GLYMA_14G038500 (Cysteine proteinase inhibitor), Glycine max [K7M4T1]

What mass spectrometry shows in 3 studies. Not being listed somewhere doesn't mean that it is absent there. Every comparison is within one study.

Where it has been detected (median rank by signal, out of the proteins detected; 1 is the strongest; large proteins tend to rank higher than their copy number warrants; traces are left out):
- leaf: no. 750 of 1900 (3 studies, 570 to 920)
- leaf (Glycine max with Tetranychus urticae): no. 530 of 840 (1 study)

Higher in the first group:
- leaves of soybean plants (Glycine max); Tetranychus urticae infestation (21 days) vs not infested: 15-fold (n=3)